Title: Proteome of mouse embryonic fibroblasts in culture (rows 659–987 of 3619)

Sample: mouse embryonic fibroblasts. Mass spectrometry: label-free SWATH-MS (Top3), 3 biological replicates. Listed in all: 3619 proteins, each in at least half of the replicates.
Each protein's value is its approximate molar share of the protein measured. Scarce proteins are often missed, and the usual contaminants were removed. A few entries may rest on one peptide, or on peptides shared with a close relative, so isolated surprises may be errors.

Adss2 (Adenylosuccinate synthetase isozyme 2): 340 ppm; Snrnp40 (U5 small nuclear ribonucleoprotein 40 kDa protein): 340 ppm; Acta1 (Actin, alpha skeletal muscle): 340 ppm; Gsr (Glutathione reductase, mitochondrial): 340 ppm; Arpc1b (Actin-related protein 2/3 complex subunit 1B): 340 ppm; Tcea1 (Transcription elongation factor A protein 1): 340 ppm; Txndc5 (Thioredoxin domain-containing protein 5): 340 ppm; Stt3a (Dolichyl-diphosphooligosaccharide--protein glycosyltransferase subunit STT3A): 340 ppm; Dnmt1 (DNA (cytosine-5)-methyltransferase 1): 340 ppm; Rbbp7 (Histone-binding protein RBBP7): 340 ppm; Mat2a (S-adenosylmethionine synthase isoform type-2): 330 ppm; Sptbn1 (Spectrin beta chain, non-erythrocytic 1): 330 ppm; Npm3 (Nucleoplasmin-3): 330 ppm; Rbm14 (RNA-binding protein 14): 330 ppm; Atp5mg (ATP synthase F(0) complex subunit g, mitochondrial): 330 ppm; Mrto4 (mRNA turnover protein 4 homolog): 330 ppm; Snrpa1 (U2 small nuclear ribonucleoprotein A'): 330 ppm; Tpd52l2 (Tumor protein D54): 330 ppm; Pfdn2 (Prefoldin subunit 2): 330 ppm; Cox6c (Cytochrome c oxidase subunit 6C): 330 ppm; Fkbp2 (Peptidyl-prolyl cis-trans isomerase FKBP2): 330 ppm; Rsu1 (Ras suppressor protein 1): 330 ppm.
Sdhb (Succinate dehydrogenase [ubiquinone] iron-sulfur subunit, mitochondrial): 330 ppm; Twf1 (Twinfilin-1): 330 ppm; Rab1a (Ras-related protein Rab-1A): 330 ppm; Ranbp3 (Ran-binding protein 3): 330 ppm; Sptan1 (Spectrin alpha chain, non-erythrocytic 1): 330 ppm; Matr3 (Matrin-3): 330 ppm; Smc2 (Structural maintenance of chromosomes protein 2): 330 ppm; Pafah1b1 (Platelet-activating factor acetylhydrolase IB subunit beta): 330 ppm; Supt16h (FACT complex subunit SPT16): 320 ppm; Arpc5 (Actin-related protein 2/3 complex subunit 5): 320 ppm; Eif3m (Eukaryotic translation initiation factor 3 subunit M): 320 ppm; Tbca (Tubulin-specific chaperone A): 320 ppm; Nasp (Nuclear autoantigenic sperm protein): 320 ppm; Hmgcs1 (Hydroxymethylglutaryl-CoA synthase, cytoplasmic): 320 ppm; Cars1 (Cysteine--tRNA ligase, cytoplasmic): 320 ppm; Ap2a2 (AP-2 complex subunit alpha-2): 320 ppm; Cstb (Cystatin-B): 320 ppm; Acp1 (Low molecular weight phosphotyrosine protein phosphatase): 320 ppm; Ctnna1 (Catenin alpha-1): 320 ppm; Bsg (Basigin): 320 ppm; Pdlim2 (PDZ and LIM domain protein 2): 320 ppm; Sh3bgrl (Adapter Sh3bgrl): 320 ppm.
Nudt21 (Cleavage and polyadenylation specificity factor subunit 5): 320 ppm; U2af1 (Splicing factor U2AF 35 kDa subunit): 320 ppm; Cavin3 (Caveolae-associated protein 3): 320 ppm; Eif4e (Eukaryotic translation initiation factor 4E): 320 ppm; Mapre1 (Microtubule-associated protein RP/EB family member 1): 320 ppm; Psmd7 (26S proteasome non-ATPase regulatory subunit 7): 320 ppm; Mtch2 (Mitochondrial carrier homolog 2): 320 ppm; Bcap31 (B-cell receptor-associated protein 31): 320 ppm; Myef2 (Myelin expression factor 2): 320 ppm; P4ha1 (Prolyl 4-hydroxylase subunit alpha-1): 320 ppm; Scpep1 (Retinoid-inducible serine carboxypeptidase): 310 ppm; Sf1 (Splicing factor 1): 310 ppm; Ilf3 (Interleukin enhancer-binding factor 3): 310 ppm; Clic4 (Chloride intracellular channel protein 4): 310 ppm; Glrx3 (Glutaredoxin-3): 310 ppm; Anp32e (Acidic leucine-rich nuclear phosphoprotein 32 family member E): 310 ppm; Pacsin2 (Protein kinase C and casein kinase substrate in neurons protein 2): 310 ppm; Sdha (Succinate dehydrogenase [ubiquinone] flavoprotein subunit, mitochondrial): 310 ppm; Csnk2b (Casein kinase II subunit beta): 310 ppm; Esyt1 (Extended synaptotagmin-1): 310 ppm; Npepps (Puromycin-sensitive aminopeptidase): 310 ppm; Manf (Mesencephalic astrocyte-derived neurotrophic factor): 310 ppm.
Eloc (Elongin-C): 310 ppm; Khdrbs1 (KH domain-containing, RNA-binding, signal transduction-associated protein 1): 310 ppm; Smu1 (WD40 repeat-containing protein SMU1): 310 ppm; Lbr (Delta(14)-sterol reductase LBR): 310 ppm; Eci1 (Enoyl-CoA delta isomerase 1, mitochondrial): 310 ppm; Anp32a (Acidic leucine-rich nuclear phosphoprotein 32 family member A): 310 ppm; Srsf6 (Serine/arginine-rich splicing factor 6): 310 ppm; Rpl22l1 (Ribosomal protein eL22-like 1): 310 ppm; S100a13 (Protein S100-A13): 310 ppm; Clu (Clusterin): 300 ppm; Psme2 (Proteasome activator complex subunit 2): 300 ppm; Celf1 (CUGBP Elav-like family member 1): 300 ppm; Niban2 (Protein Niban 2): 300 ppm; Vps29 (Vacuolar protein sorting-associated protein 29): 300 ppm; Dad1 (Dolichyl-diphosphooligosaccharide--protein glycosyltransferase subunit DAD1): 300 ppm; Ube2k (Ubiquitin-conjugating enzyme E2 K): 300 ppm; Nop2 (28S rRNA (cytosine-C(5))-methyltransferase): 300 ppm; Dhrs1 (Dehydrogenase/reductase SDR family member 1): 300 ppm; Srrt (Serrate RNA effector molecule homolog): 300 ppm; Prmt5 (Protein arginine N-methyltransferase 5): 300 ppm; Oxct1 (Succinyl-CoA:3-ketoacid coenzyme A transferase 1, mitochondrial): 300 ppm; Ctnnd1 (Catenin delta-1): 300 ppm.
Lgals3 (Galectin-3): 300 ppm; Aacs (Acetoacetyl-CoA synthetase): 300 ppm; Mapk1 (Mitogen-activated protein kinase 1): 300 ppm; Immt (MICOS complex subunit Mic60): 300 ppm; Gnb2 (Guanine nucleotide-binding protein G(I)/G(S)/G(T) subunit beta-2): 300 ppm; Lamp1 (Lysosome-associated membrane glycoprotein 1): 300 ppm; Farsb (Phenylalanine--tRNA ligase beta subunit): 300 ppm; Adk (Adenosine kinase): 300 ppm; Lig1 (DNA ligase 1): 290 ppm; Eif4g2 (Eukaryotic translation initiation factor 4 gamma 2): 290 ppm; Slc25a24 (Mitochondrial adenyl nucleotide antiporter SLC25A24): 290 ppm; Anxa4 (Annexin A4): 290 ppm; Hcfc1 (Host cell factor 1): 290 ppm; Uba2 (SUMO-activating enzyme subunit 2): 290 ppm; Aldh1l2 (Mitochondrial 10-formyltetrahydrofolate dehydrogenase): 290 ppm; Ubap2l (Ubiquitin-associated protein 2-like): 290 ppm; Akr1a1 (Aldo-keto reductase family 1 member A1): 290 ppm; Nsun2 (RNA cytosine C(5)-methyltransferase NSUN2): 290 ppm; Acat1 (Acetyl-CoA acetyltransferase, mitochondrial): 290 ppm; Ttll12 (Tubulin--tyrosine ligase-like protein 12): 290 ppm; Ndufs1 (NADH-ubiquinone oxidoreductase 75 kDa subunit, mitochondrial): 290 ppm; Atox1 (Copper transport protein ATOX1): 290 ppm.
Cdv3 (Protein CDV3): 290 ppm; Hsd17b10 (3-hydroxyacyl-CoA dehydrogenase type-2): 290 ppm; Tcerg1 (Transcription elongation regulator 1): 290 ppm; Hadha (Trifunctional enzyme subunit alpha, mitochondrial): 290 ppm; Rsl1d1 (Ribosomal L1 domain-containing protein 1): 290 ppm; Atp1b3 (Sodium/potassium-transporting ATPase subunit beta-3): 290 ppm; Tuba4a (Tubulin alpha-4A chain): 290 ppm; Rida (2-iminobutanoate/2-iminopropanoate deaminase): 280 ppm; Raver1 (Ribonucleoprotein PTB-binding 1): 280 ppm; Mrpl12 (Large ribosomal subunit protein bL12m): 280 ppm; Msh2 (DNA mismatch repair protein Msh2): 280 ppm; Snrpa (U1 small nuclear ribonucleoprotein A): 280 ppm; Psmd9 (26S proteasome non-ATPase regulatory subunit 9): 280 ppm; Pfas (Phosphoribosylformylglycinamidine synthase): 280 ppm; Uggt1 (UDP-glucose:glycoprotein glucosyltransferase 1): 280 ppm; Crkl (Crk-like protein): 280 ppm; Ddx39b (Spliceosome RNA helicase Ddx39b): 280 ppm; Sgta (Small glutamine-rich tetratricopeptide repeat-containing protein alpha): 280 ppm; Nomo1 (BOS complex subunit NOMO1): 280 ppm; Pitrm1 (Presequence protease, mitochondrial): 280 ppm; Hnrnpul2 (Heterogeneous nuclear ribonucleoprotein U-like protein 2): 280 ppm; Acads (Short-chain specific acyl-CoA dehydrogenase, mitochondrial): 280 ppm.
Eif5b (Eukaryotic translation initiation factor 5B): 280 ppm; Gdi1 (Rab GDP dissociation inhibitor alpha): 280 ppm; Ybx3 (Y-box-binding protein 3): 280 ppm; Vps26a (Vacuolar protein sorting-associated protein 26A): 280 ppm; Msln (Mesothelin): 280 ppm; Arf4 (ADP-ribosylation factor 4): 280 ppm; Kif5b (Kinesin-1 heavy chain): 280 ppm; Trap1 (Heat shock protein 75 kDa, mitochondrial): 270 ppm; Rbbp4 (Histone-binding protein RBBP4): 270 ppm; Clca1 (Calcium-activated chloride channel regulator 1): 270 ppm; Lonp1 (Lon protease homolog, mitochondrial): 270 ppm; Psmd6 (26S proteasome non-ATPase regulatory subunit 6): 270 ppm; Smarca5 (SWI/SNF-related matrix-associated actin-dependent regulator of chromatin subfamily A member 5): 270 ppm; Maoa (Amine oxidase [flavin-containing] A): 270 ppm; Sbds (Ribosome maturation protein SBDS): 270 ppm; Eif2a (Eukaryotic translation initiation factor 2A): 270 ppm; Me1 (NADP-dependent malic enzyme): 270 ppm; Gnb1 (Guanine nucleotide-binding protein G(I)/G(S)/G(T) subunit beta-1): 270 ppm; Purb (Transcriptional regulator protein Pur-beta): 270 ppm; Larp1 (La-related protein 1): 270 ppm; Plxnb2 (Plexin-B2): 270 ppm; Snx9 (Sorting nexin-9): 270 ppm.
Atp2a2 (Sarcoplasmic/endoplasmic reticulum calcium ATPase 2): 270 ppm; Rbm25 (RNA-binding protein 25): 270 ppm; Ptpa (Serine/threonine-protein phosphatase 2A activator): 270 ppm; Thop1 (Thimet oligopeptidase): 270 ppm; Slc25a10 (Mitochondrial dicarboxylate carrier): 270 ppm; Cd44 (CD44 antigen): 270 ppm; Nup155 (Nuclear pore complex protein Nup155): 270 ppm; Uap1l1 (UDP-N-acetylhexosamine pyrophosphorylase-like protein 1): 270 ppm; Plp2 (Proteolipid protein 2): 270 ppm; Dnm1l (Dynamin-1-like protein): 270 ppm; Rtn3 (Reticulon-3): 270 ppm; Rab6a (Ras-related protein Rab-6A): 260 ppm; Tm9sf3 (Transmembrane 9 superfamily member 3): 260 ppm; Hnrnph2 (Heterogeneous nuclear ribonucleoprotein H2): 260 ppm; Sec22b (Vesicle-trafficking protein SEC22b): 260 ppm; Arhgef2 (Rho guanine nucleotide exchange factor 2): 260 ppm; Ptbp3 (Polypyrimidine tract-binding protein 3): 260 ppm; Rfc4 (Replication factor C subunit 4): 260 ppm; Lpp (Lipoma-preferred partner homolog): 260 ppm; Cpne1 (Copine-1): 260 ppm; Mtpn (Myotrophin): 260 ppm; Srsf10 (Serine/arginine-rich splicing factor 10): 260 ppm.
Mtrex (Exosome RNA helicase MTR4): 260 ppm; Dync1li1 (Cytoplasmic dynein 1 light intermediate chain 1): 260 ppm; M6pr (Cation-dependent mannose-6-phosphate receptor): 260 ppm; Epb41l3 (Band 4.1-like protein 3): 260 ppm; Eif3k (Eukaryotic translation initiation factor 3 subunit K): 260 ppm; Acadvl (Very long-chain specific acyl-CoA dehydrogenase, mitochondrial): 260 ppm; Cyp51a1 (Lanosterol 14-alpha demethylase): 260 ppm; Tra2b (Transformer-2 protein homolog beta): 260 ppm; Cops4 (COP9 signalosome complex subunit 4): 260 ppm; Rps27 (Small ribosomal subunit protein eS27): 260 ppm; Atp6v1a (V-type proton ATPase catalytic subunit A): 260 ppm; Sod2 (Superoxide dismutase [Mn], mitochondrial): 260 ppm; Cycs (Cytochrome c, somatic): 260 ppm; Gdpd1 (Lysophospholipase D GDPD1): 260 ppm; Pgp (Glycerol-3-phosphate phosphatase): 260 ppm; Pdcd5 (Programmed cell death protein 5): 260 ppm; Mydgf (Myeloid-derived growth factor): 260 ppm; Aifm1 (Apoptosis-inducing factor 1, mitochondrial): 260 ppm; Myof (Myoferlin): 260 ppm; Basp1 (Brain acid soluble protein 1): 260 ppm; Ctnnb1 (Catenin beta-1): 260 ppm; Tpr (Nucleoprotein TPR): 260 ppm.
Lgals2 (Galectin-2): 260 ppm; Pak2 (Serine/threonine-protein kinase PAK 2): 260 ppm; Gnl3 (Guanine nucleotide-binding protein-like 3): 260 ppm; Hadh (Hydroxyacyl-coenzyme A dehydrogenase, mitochondrial): 260 ppm; Rhoa (Transforming protein RhoA): 260 ppm; Tnpo1 (Transportin-1): 260 ppm; Sucla2 (Succinate--CoA ligase [ADP-forming] subunit beta, mitochondrial): 250 ppm; Sae1 (SUMO-activating enzyme subunit 1): 250 ppm; Hspg2 (Basement membrane-specific heparan sulfate proteoglycan core protein): 250 ppm; Gtf2i (General transcription factor II-I): 250 ppm; Uqcrfs1 (Cytochrome b-c1 complex subunit Rieske, mitochondrial): 250 ppm; Rab18 (Ras-related protein Rab-18): 250 ppm; Echs1 (Enoyl-CoA hydratase, mitochondrial): 250 ppm; Gsta3 (Glutathione S-transferase A3): 250 ppm; Capg (Macrophage-capping protein): 250 ppm; Hsd17b12 (Very-long-chain 3-oxoacyl-CoA reductase): 250 ppm; H1-0 (Histone H1.0): 250 ppm; Farsa (Phenylalanine--tRNA ligase alpha subunit): 250 ppm; Naa50 (N-alpha-acetyltransferase 50): 250 ppm; Itga5 (Integrin alpha-5): 250 ppm; Hnrnpdl (Heterogeneous nuclear ribonucleoprotein D-like): 250 ppm; Mcam (Cell surface glycoprotein MUC18): 250 ppm.
Eif5 (Eukaryotic translation initiation factor 5): 250 ppm; Sec11a (Signal peptidase complex catalytic subunit SEC11A): 250 ppm; Uqcrq (Cytochrome b-c1 complex subunit 8): 250 ppm; Nt5c (5'(3')-deoxyribonucleotidase, cytosolic type): 250 ppm; Rab10 (Ras-related protein Rab-10): 250 ppm; Nfu1 (NFU1 iron-sulfur cluster scaffold homolog, mitochondrial): 250 ppm; Rcc1 (Regulator of chromosome condensation): 250 ppm; Sec13 (Protein SEC13 homolog): 250 ppm; Suclg1 (Succinate--CoA ligase [ADP/GDP-forming] subunit alpha, mitochondrial): 250 ppm; Tmem33 (Transmembrane protein 33): 250 ppm; Gls (Glutaminase kidney isoform, mitochondrial): 250 ppm; Blvra (Biliverdin reductase A): 250 ppm; Blmh (Bleomycin hydrolase): 250 ppm; Ap2m1 (AP-2 complex subunit mu): 250 ppm; Lima1 (LIM domain and actin-binding protein 1): 250 ppm; Tmed10 (Transmembrane emp24 domain-containing protein 10): 250 ppm; Ncln (BOS complex subunit NCLN): 250 ppm; Nid1 (Nidogen-1): 240 ppm; Hat1 (Histone acetyltransferase type B catalytic subunit): 240 ppm; Palld (Palladin): 240 ppm; Eif4a2 (Eukaryotic initiation factor 4A-II): 240 ppm; Copg1 (Coatomer subunit gamma-1): 240 ppm.
Cyc1 (Cytochrome c1, heme protein, mitochondrial): 240 ppm; Ndufs3 (NADH dehydrogenase [ubiquinone] iron-sulfur protein 3, mitochondrial): 240 ppm; Man2a1 (Alpha-mannosidase 2): 240 ppm; Pdxdc1 (Pyridoxal-dependent decarboxylase domain-containing protein 1): 240 ppm; Plaa (Phospholipase A-2-activating protein): 240 ppm; Pmpcb (Mitochondrial-processing peptidase subunit beta): 240 ppm; Gar1 (H/ACA ribonucleoprotein complex subunit 1): 240 ppm; Cox7a2 (Cytochrome c oxidase subunit 7A2, mitochondrial): 240 ppm; Atxn2l (Ataxin-2-like protein): 240 ppm; Ogdh (2-oxoglutarate dehydrogenase complex component E1): 240 ppm; Snw1 (SNW domain-containing protein 1): 240 ppm; Psmb3 (Proteasome subunit beta type-3): 240 ppm; Flii (Protein flightless-1 homolog): 240 ppm; Bag6 (Large proline-rich protein BAG6): 240 ppm; Sec61a1 (Protein transport protein Sec61 subunit alpha isoform 1): 240 ppm; Nup98 (Nuclear pore complex protein Nup98-Nup96): 240 ppm; Myl9 (Myosin regulatory light polypeptide 9): 240 ppm; Plin3 (Perilipin-3): 240 ppm; Ppp2r2a (Serine/threonine-protein phosphatase 2A 55 kDa regulatory subunit B alpha isoform): 240 ppm; Eif1ax (Eukaryotic translation initiation factor 1A, X-chromosomal): 240 ppm; Prpf6 (Pre-mRNA-processing factor 6): 240 ppm; Rbm8a (RNA-binding protein 8A): 240 ppm.
Snx2 (Sorting nexin-2): 240 ppm; Son (Protein SON): 240 ppm; Lta4h (Leukotriene A-4 hydrolase): 240 ppm; Gcn1 (Stalled ribosome sensor GCN1): 240 ppm; Cnpy2 (Protein canopy homolog 2): 240 ppm; Lypla1 (Acyl-protein thioesterase 1): 240 ppm; Snrpg (Small nuclear ribonucleoprotein G): 240 ppm; RTRAF (RNA transcription, translation and transport factor protein): 240 ppm; Actl6a (Actin-like protein 6A): 240 ppm; Grpel1 (GrpE protein homolog 1, mitochondrial): 240 ppm; Ddx3x (ATP-dependent RNA helicase DDX3X): 240 ppm; C1qbp (Complement component 1 Q subcomponent-binding protein, mitochondrial): 240 ppm; Mapk3 (Mitogen-activated protein kinase 3): 240 ppm; Ppp1ca (Serine/threonine-protein phosphatase PP1-alpha catalytic subunit): 240 ppm; Srsf5 (Serine/arginine-rich splicing factor 5): 230 ppm; Ddt (D-dopachrome decarboxylase): 230 ppm; Wdr43 (WD repeat-containing protein 43): 230 ppm; Pafah1b3 (Platelet-activating factor acetylhydrolase IB subunit alpha1): 230 ppm; Hk2 (Hexokinase-2): 230 ppm; Got1 (Aspartate aminotransferase, cytoplasmic): 230 ppm; Dbi (Acyl-CoA-binding protein): 230 ppm; Smc1a (Structural maintenance of chromosomes protein 1A): 230 ppm.
Slc7a5 (Large neutral amino acids transporter small subunit 1): 230 ppm; Tmod3 (Tropomodulin-3): 230 ppm; Dnajc8 (DnaJ homolog subfamily C member 8): 230 ppm; Srp68 (Signal recognition particle subunit SRP68): 230 ppm; Pafah1b2 (Platelet-activating factor acetylhydrolase IB subunit alpha2): 230 ppm; Ddx46 (Probable ATP-dependent RNA helicase DDX46): 230 ppm; Akr1b8 (Aldose reductase-related protein 2): 230 ppm; Rpa1 (Replication protein A 70 kDa DNA-binding subunit): 230 ppm; Slc25a11 (Mitochondrial 2-oxoglutarate/malate carrier protein): 230 ppm; Smurf1 (E3 ubiquitin-protein ligase SMURF1): 230 ppm; Trnt1 (CCA tRNA nucleotidyltransferase 1, mitochondrial): 230 ppm; Ssr4 (Translocon-associated protein subunit delta): 230 ppm; Sf3a3 (Splicing factor 3A subunit 3): 230 ppm; Ptms (Parathymosin): 230 ppm; Myadm (Myeloid-associated differentiation marker): 230 ppm; Mtatp8 (ATP synthase F(0) complex subunit 8): 230 ppm; Atad1 (Outer mitochondrial transmembrane helix translocase): 230 ppm; Ndufv1 (NADH dehydrogenase [ubiquinone] flavoprotein 1, mitochondrial): 230 ppm; Pelp1 (Proline-, glutamic acid- and leucine-rich protein 1): 230 ppm; Dync1i2 (Cytoplasmic dynein 1 intermediate chain 2): 230 ppm; Ranbp2 (E3 SUMO-protein ligase RanBP2): 230 ppm; Casp3 (Caspase-3): 230 ppm.
Ilk (Scaffold protein ILK): 230 ppm; Pdcd10 (Programmed cell death protein 10): 230 ppm; Adi1 (Acireductone dioxygenase): 230 ppm; Cyp3a13 (Cytochrome P450 3A13): 230 ppm; Cltb (Clathrin light chain B): 220 ppm; Bgn (Biglycan): 220 ppm; Srsf9 (Serine/arginine-rich splicing factor 9): 220 ppm; Rabl3 (Rab-like protein 3): 220 ppm; Ppp1r12a (Protein phosphatase 1 regulatory subunit 12A): 220 ppm; Psip1 (PC4 and SFRS1-interacting protein): 220 ppm; Psmc5 (26S proteasome regulatory subunit 8): 220 ppm; Dnajc9 (DnaJ homolog subfamily C member 9): 220 ppm; Fxr1 (RNA-binding protein FXR1): 220 ppm; Acaa2 (3-ketoacyl-CoA thiolase, mitochondrial): 220 ppm; Tnks1bp1 (182 kDa tankyrase-1-binding protein): 220 ppm; Actr1a (Alpha-centractin): 220 ppm; Glod4 (Glyoxalase domain-containing protein 4): 220 ppm; Emd (Emerin): 220 ppm; Gmppb (Mannose-1-phosphate guanylyltransferase catalytic subunit beta): 220 ppm; Acat2 (Acetyl-CoA acetyltransferase, cytosolic): 220 ppm; Hdac1 (Histone deacetylase 1): 220 ppm.